Title: Protein abundance in human cancer cells carrying mutant p53 R273H, control shRNA (rows 1–385 of 4240)

Whole-cell protein extracts were taken from human cancer cells that carry the p53 R273H mutant and express a non-targeting control short hairpin RNA. R273H is a common DNA-contact hotspot mutation in TP53. Mutant p53 of this kind can gain new, tumour-promoting functions rather than simply losing tumour-suppressor activity.

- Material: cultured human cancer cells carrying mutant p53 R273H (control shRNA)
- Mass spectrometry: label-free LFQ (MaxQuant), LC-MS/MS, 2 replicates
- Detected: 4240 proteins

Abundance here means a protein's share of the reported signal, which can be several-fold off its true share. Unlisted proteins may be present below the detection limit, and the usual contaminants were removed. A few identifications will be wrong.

rank	gene name	protein	share (%)
1	VIM	Vimentin	3.1
2	H2BC13/H2BC1	Histone H2B type 1-L	1.8
3	ANXA2/ANXA2P2	Annexin A2	1.4
4	KRT8	Keratin, type II cytoskeletal 8	1.3
5	ACTN4	Alpha-actinin-4	1.2
6	ACTG1	Actin, cytoplasmic 2	1.2
7	EEF1A1/EEF1A1P5	Elongation factor 1-alpha 1	1.2
8	HSPA8	Heat shock cognate 71 kDa protein	1.1
9	AHNAK	Neuroblast differentiation-associated protein AHNAK	1
10	HNRNPA2B1	Heterogeneous nuclear ribonucleoproteins A2/B1	0.96
11	LMNA	Prelamin-A/C	0.96
12	KRT18	Keratin, type I cytoskeletal 18	0.95
13	NPM1	Nucleophosmin	0.92
14	HSPD1	60 kDa heat shock protein, mitochondrial	0.91
15	H4C1	Histone H4	0.88
16	HSPA5	Endoplasmic reticulum chaperone BiP	0.86
17	HSP90AB1	Heat shock protein HSP 90-beta	0.81
18	NCL	Nucleolin	0.81
19	ENO1	Alpha-enolase	0.75
20	H3C1/H3-4	Histone H3.1	0.68
21	HSPA9	Stress-70 protein, mitochondrial	0.67
22	PLEC	Plectin	0.61
23	H2AC7/H2AC14/H2AC12/…	Histone H2A type 1-D	0.58
24	GAPDH	Glyceraldehyde-3-phosphate dehydrogenase	0.57
25	PKM	Pyruvate kinase PKM	0.54
26	H1-2	Histone H1.2	0.54
27	CALR	Calreticulin	0.5
28	CES1	Liver carboxylesterase 1	0.49
29	HNRNPU	Heterogeneous nuclear ribonucleoprotein U	0.48
30	KRT19	Keratin, type I cytoskeletal 19	0.43
31	HNRNPM	Heterogeneous nuclear ribonucleoprotein M	0.42
32	HNRNPK	Heterogeneous nuclear ribonucleoprotein K	0.42
33	HNRNPA1/HNRNPA1L2/HNRNPA1L3	Heterogeneous nuclear ribonucleoprotein A1	0.41
34	HNRNPC	Heterogeneous nuclear ribonucleoproteins C1/C2	0.39
35	PDIA3	Protein disulfide-isomerase A3	0.39
36	H1-5	Histone H1.5	0.38
37	S100A6	Protein S100-A6	0.38
38	MDH2	Malate dehydrogenase, mitochondrial	0.37
39	HSPE1	10 kDa heat shock protein, mitochondrial	0.35
40	ANXA5	Annexin A5	0.35
41	TUBA1B/TUBA4A	Tubulin alpha-1B chain	0.33
42	MYOF	Myoferlin	0.33
43	PRKDC	DNA-dependent protein kinase catalytic subunit	0.33
44	ATP5F1B	ATP synthase F(1) complex subunit beta, mitochondrial	0.32
45	VCP	Transitional endoplasmic reticulum ATPase	0.31
46	P4HB	Protein disulfide-isomerase	0.31
47	CFL1	Cofilin-1	0.31
48	SLC25A6	ADP/ATP translocase 3	0.31
49	MYH9	Myosin-9	0.3
50	HSP90B1	Endoplasmin	0.29
51	ATP5F1A	ATP synthase F(1) complex subunit alpha, mitochondrial	0.29
52	EEF2	Elongation factor 2	0.29
53	ALDOA	Fructose-bisphosphate aldolase A	0.29
54	PRDX1	Peroxiredoxin-1	0.28
55	TIMM50	Mitochondrial import inner membrane translocase subunit TIM50	0.28
56	SFPQ	Splicing factor, proline- and glutamine-rich	0.27
57	PSAP	Prosaposin	0.27
58	LGALS1	Galectin-1	0.27
59	TUBB4B	Tubulin beta-4B chain	0.26
60	VDAC2	Non-selective voltage-gated ion channel VDAC2	0.25
61	DDX21	Nucleolar RNA helicase 2	0.25
62	HSP90AA1	Heat shock protein HSP 90-alpha	0.25
63	CLTC	Clathrin heavy chain 1	0.25
64	YWHAZ	14-3-3 protein zeta/delta	0.24
65	FLNB	Filamin-B	0.24
66	NONO	Non-POU domain-containing octamer-binding protein	0.23
67	YWHAE	14-3-3 protein epsilon	0.23
68	GANAB	Neutral alpha-glucosidase AB	0.23
69	RPS3A	Small ribosomal subunit protein eS1	0.23
70	PDIA4	Protein disulfide-isomerase A4	0.23
71	TUFM	Elongation factor Tu, mitochondrial	0.22
72	LRPPRC	Leucine-rich PPR motif-containing protein, mitochondrial	0.22
73	TRIM28	Transcription intermediary factor 1-beta	0.22
74	FBL	rRNA 2'-O-methyltransferase fibrillarin	0.22
75	RPL3	Large ribosomal subunit protein uL3	0.22
76	CANX	Calnexin	0.22
77	FLNA	Filamin-A	0.22
78	HNRNPL	Heterogeneous nuclear ribonucleoprotein L	0.21
79	IGF2R	Cation-independent mannose-6-phosphate receptor	0.21
80	PPIA	Peptidyl-prolyl cis-trans isomerase A	0.21
81	HNRNPA3	Heterogeneous nuclear ribonucleoprotein A3	0.21
82	DHX9	ATP-dependent RNA helicase A	0.21
83	S100A11	Protein S100-A11	0.2
84	RPN1	Dolichyl-diphosphooligosaccharide--protein glycosyltransferase subunit 1	0.2
85	RPS16	Small ribosomal subunit protein uS9	0.19
86	XRCC5	X-ray repair cross-complementing protein 5	0.19
87	XRCC6	X-ray repair cross-complementing protein 6	0.19
88	DDX5	Probable ATP-dependent RNA helicase DDX5	0.19
89	HNRNPF	Heterogeneous nuclear ribonucleoprotein F	0.19
90	MATR3	Matrin-3	0.19
91	RPL4	Large ribosomal subunit protein uL4	0.19
92	HNRNPD	Heterogeneous nuclear ribonucleoprotein D0	0.18
93	ECH1	Delta(3,5)-Delta(2,4)-dienoyl-CoA isomerase, mitochondrial	0.17
94	SPINT2	Kunitz-type protease inhibitor 2	0.17
95	SPTAN1	Spectrin alpha chain, non-erythrocytic 1	0.17
96	RPS4X	Small ribosomal subunit protein eS4, X isoform	0.17
97	PPIB	Peptidyl-prolyl cis-trans isomerase B	0.17
98	HNRNPH1	Heterogeneous nuclear ribonucleoprotein H	0.16
99	BCAP31	B-cell receptor-associated protein 31	0.16
100	EZR	Ezrin	0.16
101	TPI1	Triosephosphate isomerase	0.16
102	CSE1L	Exportin-2	0.16
103	RPL19	Large ribosomal subunit protein eL19	0.16
104	MSN	Moesin	0.16
105	RAN	GTP-binding nuclear protein Ran	0.16
106	NME2/NME2P1	Nucleoside diphosphate kinase B	0.16
107	PGK1	Phosphoglycerate kinase 1	0.16
108	RTN4	Reticulon-4	0.16
109	RPL13	Large ribosomal subunit protein eL13	0.15
110	VCL	Vinculin	0.15
111	AGR2	Anterior gradient protein 2 homolog	0.15
112	PFN1	Profilin-1	0.15
113	EIF3A	Eukaryotic translation initiation factor 3 subunit A	0.15
114	NOLC1	Nucleolar and coiled-body phosphoprotein 1	0.15
115	VDAC1	Non-selective voltage-gated ion channel VDAC1	0.15
116	RACK1	Small ribosomal subunit protein RACK1	0.15
117	SPTBN1	Spectrin beta chain, non-erythrocytic 1	0.15
118	EEF1G	Elongation factor 1-gamma	0.15
119	HSPA4	Heat shock 70 kDa protein 4	0.15
120	PTBP1	Polypyrimidine tract-binding protein 1	0.14
121	IMMT	MICOS complex subunit MIC60	0.14
122	PTMA	Prothymosin alpha	0.14
123	SYNCRIP	Heterogeneous nuclear ribonucleoprotein Q	0.14
124	RPL7A	Large ribosomal subunit protein eL8	0.14
125	RBMX	RNA-binding motif protein, X chromosome	0.14
126	ATP2A2	Sarcoplasmic/endoplasmic reticulum calcium ATPase 2	0.14
127	ANPEP	Aminopeptidase N	0.14
128	RPS3	Small ribosomal subunit protein uS3	0.14
129	RPL6	Large ribosomal subunit protein eL6	0.14
130	RRBP1	Ribosome-binding protein 1	0.14
131	HMGB1/HMGB1P1	High mobility group protein B1	0.14
132	RPS19	Small ribosomal subunit protein eS19	0.14
133	PDIA6	Protein disulfide-isomerase A6	0.13
134	STIP1	Stress-induced-phosphoprotein 1	0.13
135	LDHA	L-lactate dehydrogenase A chain	0.13
136	HADHA	Trifunctional enzyme subunit alpha, mitochondrial	0.13
137	SUPT5H	Transcription elongation factor SPT5	0.13
138	EIF4A1	Eukaryotic initiation factor 4A-I	0.13
139	DDX39B	Spliceosome RNA helicase DDX39B	0.13
140	HYOU1	Hypoxia up-regulated protein 1	0.13
141	AHNAK2	Protein AHNAK2	0.13
142	HMGN2	Non-histone chromosomal protein HMG-17	0.13
143	CALM3/CALM2/CALM1	Calmodulin-3	0.13
144	LMNB1	Lamin-B1	0.13
145	RPS8	Small ribosomal subunit protein eS8	0.12
146	HSPA1B/HSPA1A	Heat shock 70 kDa protein 1B	0.12
147	PRKCSH	Glucosidase 2 subunit beta	0.12
148	ILF3	Interleukin enhancer-binding factor 3	0.12
149	SQOR	Sulfide:quinone oxidoreductase, mitochondrial	0.12
150	CCT8	T-complex protein 1 subunit theta	0.12
151	PGAM1	Phosphoglycerate mutase 1	0.12
152	RPL5	Large ribosomal subunit protein uL18	0.12
153	RPS7	Small ribosomal subunit protein eS7	0.12
154	EIF4A3	Eukaryotic initiation factor 4A-III	0.12
155	SNRNP200	U5 small nuclear ribonucleoprotein 200 kDa helicase	0.12
156	RPL15	Large ribosomal subunit protein eL15	0.12
157	CCT3	T-complex protein 1 subunit gamma	0.12
158	YWHAQ	14-3-3 protein theta	0.12
159	CCT2	T-complex protein 1 subunit beta	0.12
160	RPS18	Small ribosomal subunit protein uS13	0.12
161	PARP1	Poly [ADP-ribose] polymerase 1	0.12
162	FSCN1	Fascin	0.12
163	RSL1D1	Ribosomal L1 domain-containing protein 1	0.12
164	KTN1	Kinectin	0.11
165	MKI67	Proliferation marker protein Ki-67	0.11
166	GLUD1/GLUD2	Glutamate dehydrogenase 1, mitochondrial	0.11
167	HMGA1	High mobility group protein HMG-I/HMG-Y	0.11
168	RPL11	Large ribosomal subunit protein uL5	0.11
169	CAP1	Adenylyl cyclase-associated protein 1	0.11
170	TOP2A	DNA topoisomerase 2-alpha	0.11
171	SERBP1	SERPINE1 mRNA-binding protein 1	0.11
172	RPL12	Large ribosomal subunit protein uL11	0.11
173	ECHS1	Enoyl-CoA hydratase, mitochondrial	0.11
174	SND1	Staphylococcal nuclease domain-containing protein 1	0.11
175	TFRC	Transferrin receptor protein 1	0.11
176	RPS2	Small ribosomal subunit protein uS5	0.11
177	RPL8	Large ribosomal subunit protein uL2	0.11
178	RPSA	Small ribosomal subunit protein uS2	0.1
179	RPS10	Small ribosomal subunit protein eS10	0.1
180	CCT5	T-complex protein 1 subunit epsilon	0.1
181	AIFM1	Apoptosis-inducing factor 1, mitochondrial	0.1
182	PABPC1	Polyadenylate-binding protein 1	0.1
183	RPL28	Large ribosomal subunit protein eL28	0.1
184	SSB	Lupus La protein	0.1
185	RPLP2	Large ribosomal subunit protein P2	0.1
186	CCT6A	T-complex protein 1 subunit zeta	0.1
187	RPS15	Small ribosomal subunit protein uS19	0.1
188	CKAP4	Cytoskeleton-associated protein 4	0.1
189	DYNC1H1	Cytoplasmic dynein 1 heavy chain 1	0.099
190	PHB2	Prohibitin-2	0.099
191	NUP205	Nuclear pore complex protein Nup205	0.099
192	RPS6	Small ribosomal subunit protein eS6	0.099
193	RPL10A	Large ribosomal subunit protein uL1	0.099
194	HSPH1	Heat shock protein 105 kDa	0.098
195	MYBBP1A	Myb-binding protein 1A	0.098
196	KPNB1	Importin subunit beta-1	0.098
197	TAGLN2	Transgelin-2	0.097
198	TOP1	DNA topoisomerase 1	0.097
199	CS	Citrate synthase, mitochondrial	0.096
200	LDHB	L-lactate dehydrogenase B chain	0.096
201	RPL35A	Large ribosomal subunit protein eL33	0.096
202	SRSF1	Serine/arginine-rich splicing factor 1	0.095
203	PHB1	Prohibitin 1	0.095
204	CTSD	Cathepsin D	0.095
205	TCP1	T-complex protein 1 subunit alpha	0.094
206	RAB7A	Ras-related protein Rab-7a	0.094
207	RPL18A	Large ribosomal subunit protein eL20	0.094
208	RPL32	Large ribosomal subunit protein eL32	0.094
209	CTTN	Src substrate cortactin	0.094
210	GOT2	Aspartate aminotransferase, mitochondrial	0.094
211	ANXA1	Annexin A1	0.094
212	RPL24	Large ribosomal subunit protein eL24	0.093
213	RPS27A	Ubiquitin-ribosomal protein eS31 fusion protein	0.093
214	RPL26	Large ribosomal subunit protein uL24	0.092
215	CALU	Calumenin	0.092
216	IQGAP1	Ras GTPase-activating-like protein IQGAP1	0.092
217	OAT	Ornithine aminotransferase, mitochondrial	0.092
218	RPS11	Small ribosomal subunit protein uS17	0.092
219	PRPF8	Pre-mRNA-processing-splicing factor 8	0.092
220	FUBP1	Far upstream element-binding protein 1	0.092
221	CD44	CD44 antigen	0.091
222	UBA1	Ubiquitin-like modifier-activating enzyme 1	0.091
223	SLC25A5	ADP/ATP translocase 2	0.091
224	TKT	Transketolase	0.091
225	SRSF2	Serine/arginine-rich splicing factor 2	0.09
226	RPL18	Large ribosomal subunit protein eL18	0.089
227	HADHB	Trifunctional enzyme subunit beta, mitochondrial	0.089
228	CCT7	T-complex protein 1 subunit eta	0.089
229	H1-4	Histone H1.4	0.089
230	RPS13	Small ribosomal subunit protein uS15	0.088
231	TLN1	Talin-1	0.088
232	EIF5A/EIF5AL1	Eukaryotic translation initiation factor 5A-1	0.088
233	SF3B1	Splicing factor 3B subunit 1	0.088
234	RPS12	Small ribosomal subunit protein eS12	0.087
235	CCT4	T-complex protein 1 subunit delta	0.087
236	RAB1A	Ras-related protein Rab-1A	0.087
237	EEF1D	Elongation factor 1-delta	0.086
238	RPL14	Large ribosomal subunit protein eL14	0.086
239	RPS5	Small ribosomal subunit protein uS7	0.086
240	PRDX3	Thioredoxin-dependent peroxide reductase, mitochondrial	0.086
241	RPL34	Large ribosomal subunit protein eL34	0.085
242	ATP1A1	Sodium/potassium-transporting ATPase subunit alpha-1	0.085
243	H2BC21/H2BC3/H2BC17/…	Histone H2B type 2-E	0.085
244	RPL23A	Large ribosomal subunit protein uL23	0.085
245	RPL7	Large ribosomal subunit protein uL30	0.084
246	YBX1	Y-box-binding protein 1	0.084
247	RPL22	Large ribosomal subunit protein eL22	0.084
248	SARS2	Serine--tRNA ligase, mitochondrial	0.083
249	RPL27	Large ribosomal subunit protein eL27	0.083
250	PCBP1	Poly(rC)-binding protein 1	0.082
251	RPLP0/RPLP0P6	Large ribosomal subunit protein uL10	0.082
252	LRRC59	Leucine-rich repeat-containing protein 59	0.082
253	RPL10	Large ribosomal subunit protein uL16	0.081
254	ACTN1	Alpha-actinin-1	0.081
255	SHMT2	Serine hydroxymethyltransferase, mitochondrial	0.081
256	RPL31	Large ribosomal subunit protein eL31	0.081
257	HNRNPAB	Heterogeneous nuclear ribonucleoprotein A/B	0.081
258	RPN2	Dolichyl-diphosphooligosaccharide--protein glycosyltransferase subunit 2	0.081
259	TRAP1	Heat shock protein 75 kDa, mitochondrial	0.079
260	RPL35	Large ribosomal subunit protein uL29	0.079
261	RPS9	Small ribosomal subunit protein uS4	0.079
262	PA2G4	Proliferation-associated protein 2G4	0.079
263	EIF4G1	Eukaryotic translation initiation factor 4 gamma 1	0.078
264	ITGA2	Integrin alpha-2	0.078
265	TMSB4X	Thymosin beta-4	0.077
266	CORO1C	Coronin-1C	0.076
267	HNRNPA0	Heterogeneous nuclear ribonucleoprotein A0	0.076
268	SLC25A3	Solute carrier family 25 member 3	0.076
269	TMSB10	Thymosin beta-10	0.075
270	MCM3	DNA replication licensing factor MCM3	0.075
271	HSPA6/HSPA7	Heat shock 70 kDa protein 6	0.075
272	EPRS1	Bifunctional glutamate/proline--tRNA ligase	0.074
273	RPS17	Small ribosomal subunit protein eS17	0.074
274	RPL30	Large ribosomal subunit protein eL30	0.074
275	HSD17B10	3-hydroxyacyl-CoA dehydrogenase type-2	0.073
276	SF3B2	Splicing factor 3B subunit 2	0.073
277	U2AF2	Splicing factor U2AF 65 kDa subunit	0.073
278	DDOST	Dolichyl-diphosphooligosaccharide--protein glycosyltransferase 48 kDa subunit	0.073
279	ACAT1	Acetyl-CoA acetyltransferase, mitochondrial	0.072
280	TXNDC5	Thioredoxin domain-containing protein 5	0.072
281	PYGB	Glycogen phosphorylase, brain form	0.072
282	MCM6	DNA replication licensing factor MCM6	0.071
283	ITGB1	Integrin beta-1	0.07
284	RPS14	Small ribosomal subunit protein uS11	0.07
285	DDX17	Probable ATP-dependent RNA helicase DDX17	0.069
286	TPR	Nucleoprotein TPR	0.069
287	SRRM2	Serine/arginine repetitive matrix protein 2	0.069
288	CAVIN1	Caveolae-associated protein 1	0.068
289	ANXA7	Annexin A7	0.068
290	PSMD2	26S proteasome non-ATPase regulatory subunit 2	0.068
291	PARK7	Parkinson disease protein 7	0.067
292	CD59	CD59 glycoprotein	0.067
293	ATAD3B	ATPase family AAA domain-containing protein 3B	0.067
294	SERPINH1	Serpin H1	0.067
295	TALDO1	Transaldolase	0.067
296	PPP1CA	Serine/threonine-protein phosphatase PP1-alpha catalytic subunit	0.067
297	MCM4	DNA replication licensing factor MCM4	0.067
298	DDX3X/DDX3Y	ATP-dependent RNA helicase DDX3X	0.067
299	YWHAG	14-3-3 protein gamma	0.067
300	S100A10	Protein S100-A10	0.066
301	TUBB	Tubulin beta chain	0.066
302	GPI	Glucose-6-phosphate isomerase	0.066
303	SRSF7	Serine/arginine-rich splicing factor 7	0.066
304	CBX3	Chromobox protein homolog 3	0.066
305	FH	Fumarate hydratase, mitochondrial	0.066
306	DHX15	ATP-dependent RNA helicase DHX15	0.066
307	ESYT1	Extended synaptotagmin-1	0.065
308	EPHA2	Ephrin type-A receptor 2	0.065
309	ILF2	Interleukin enhancer-binding factor 2	0.064
310	RPS23	Small ribosomal subunit protein uS12	0.064
311	ERH	Enhancer of rudimentary homolog	0.063
312	EIF3C/EIF3CL	Eukaryotic translation initiation factor 3 subunit C	0.063
313	GSN	Gelsolin	0.063
314	ACADVL	Very long-chain specific acyl-CoA dehydrogenase, mitochondrial	0.063
315	RBM14	RNA-binding protein 14	0.062
316	RUVBL2	RuvB-like 2	0.062
317	GMPS	GMP synthase [glutamine-hydrolyzing]	0.062
318	RPL23	Large ribosomal subunit protein uL14	0.062
319	SF3B3	Splicing factor 3B subunit 3	0.062
320	VAPA	Vesicle-associated membrane protein-associated protein A	0.061
321	ANXA4	Annexin A4	0.061
322	SNRPD2	Small nuclear ribonucleoprotein Sm D2	0.061
323	KHSRP	Far upstream element-binding protein 2	0.06
324	EEF1B2	Elongation factor 1-beta	0.06
325	RPL27A	Large ribosomal subunit protein uL15	0.06
326	UQCRC2	Cytochrome b-c1 complex subunit 2, mitochondrial	0.06
327	KHDRBS1	KH domain-containing, RNA-binding, signal transduction-associated protein 1	0.06
328	RBBP4	Histone-binding protein RBBP4	0.06
329	PSMC4	26S proteasome regulatory subunit 6B	0.06
330	SF3A1	Splicing factor 3A subunit 1	0.06
331	TMPO	Lamina-associated polypeptide 2, isoform alpha	0.06
332	PCNA	Proliferating cell nuclear antigen	0.059
333	SET/SETSIP	Protein SET	0.059
334	RUVBL1	RuvB-like 1	0.059
335	FASN	Fatty acid synthase	0.059
336	MCM7	DNA replication licensing factor MCM7	0.059
337	ALDH18A1	Delta-1-pyrroline-5-carboxylate synthase	0.059
338	MACF1	Microtubule-actin cross-linking factor 1, isoforms 1/2/3/4/5	0.058
339	TAF15	TATA-binding protein-associated factor 2N	0.058
340	LMNB2	Lamin-B2	0.058
341	MCM2	DNA replication licensing factor MCM2	0.058
342	RPS20	Small ribosomal subunit protein uS10	0.058
343	SMC1A	Structural maintenance of chromosomes protein 1A	0.057
344	RRP12	RRP12-like protein	0.057
345	RAB11B/RAB11A	Ras-related protein Rab-11B	0.057
346	BASP1	Brain acid soluble protein 1	0.057
347	THRAP3	Thyroid hormone receptor-associated protein 3	0.057
348	NOP58	Nucleolar protein 58	0.057
349	FUS	RNA-binding protein FUS	0.056
350	HSPB1	Heat shock protein beta-1	0.056
351	HNRNPR	Heterogeneous nuclear ribonucleoprotein R	0.056
352	TPX2	Targeting protein for Xklp2	0.055
353	RPL17	Large ribosomal subunit protein uL22	0.055
354	RPS26/RPS26P11	Small ribosomal subunit protein eS26	0.055
355	APMAP	Adipocyte plasma membrane-associated protein	0.055
356	DLD	Dihydrolipoyl dehydrogenase, mitochondrial	0.055
357	TOMM70	Mitochondrial import receptor subunit TOM70	0.054
358	MCM5	DNA replication licensing factor MCM5	0.054
359	CHCHD3	MICOS complex subunit MIC19	0.054
360	EIF3B	Eukaryotic translation initiation factor 3 subunit B	0.054
361	OGDH	2-oxoglutarate dehydrogenase complex component E1	0.054
362	DNAJB11	DnaJ homolog subfamily B member 11	0.054
363	SNRNP70	U1 small nuclear ribonucleoprotein 70 kDa	0.053
364	WDR1	WD repeat-containing protein 1	0.053
365	RAB10	Ras-related protein Rab-10	0.053
366	RPL13A	Large ribosomal subunit protein uL13	0.053
367	EGFR	Epidermal growth factor receptor	0.053
368	CYB5B	Cytochrome b5 type B	0.053
369	MYL6	Myosin light polypeptide 6	0.053
370	NCEH1	Neutral cholesterol ester hydrolase 1	0.052
371	NES	Nestin	0.052
372	EFTUD2	116 kDa U5 small nuclear ribonucleoprotein component	0.052
373	AHCY	Adenosylhomocysteinase	0.052
374	SRSF6	Serine/arginine-rich splicing factor 6	0.052
375	MYO1C	Unconventional myosin-Ic	0.051
376	RNH1	Ribonuclease inhibitor	0.051
377	DSTN	Destrin	0.051
378	NUMA1	Nuclear mitotic apparatus protein 1	0.051
379	IPO7	Importin-7	0.051
380	PRPF19	Pre-mRNA-processing factor 19	0.051
381	HMGB2	High mobility group protein B2	0.051
382	SSBP1	Single-stranded DNA-binding protein, mitochondrial	0.051
383	UQCRC1	Cytochrome b-c1 complex subunit 1, mitochondrial	0.051
384	TPM4	Tropomyosin alpha-4 chain	0.051
385	NSUN2	RNA cytosine C(5)-methyltransferase NSUN2	0.051

Vimentin heads the list, alongside histones, annexin A2, actin and chaperones. The epithelial keratins 8, 18 and 19 are also abundant, so these cells show both epithelial and mesenchymal cytoskeletal features. Liver carboxylesterase 1 ranks unusually high for a cultured cancer line.